**TG 22:5_36:5**

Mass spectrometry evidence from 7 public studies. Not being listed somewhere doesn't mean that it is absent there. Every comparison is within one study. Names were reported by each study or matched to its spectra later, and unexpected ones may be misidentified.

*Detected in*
- blood plasma (Homo sapiens) [2 studies]
- liver (Mus musculus) [2 studies]
- MCF-7 cells (Homo sapiens) [1 study]
- T-47D cells (Homo sapiens) [1 study]
- A549 cells (Homo sapiens) [1 study]
- liver tumor (Mus musculus) [1 study]

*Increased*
- TLR3 ligand (48 h) vs no ligand, both preloaded with acetylated LDL [bone marrow-derived macrophages from male C57BL/6J mice]: 2.7-fold (n=4)
- TLR4 ligand (48 h) vs no ligand, both preloaded with acetylated LDL [bone marrow-derived macrophages from male C57BL/6J mice]: 3.9-fold (n=4)
- TLR7 ligand (48 h) vs no ligand, both preloaded with acetylated LDL [bone marrow-derived macrophages from male C57BL/6J mice]: 3.8-fold (n=4)
- TLR9 ligand (48 h) vs no ligand, both preloaded with acetylated LDL [bone marrow-derived macrophages from male C57BL/6J mice]: 2-fold (n=4)
- high fat diet vs control diet, both PBS injected [liver of adult male C57BL/6N mice]: 3.4-fold (n=4)

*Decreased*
- chronic 10% CCl4 vs olive oil control [liver of adult male mice]: 3.1-fold (n=6)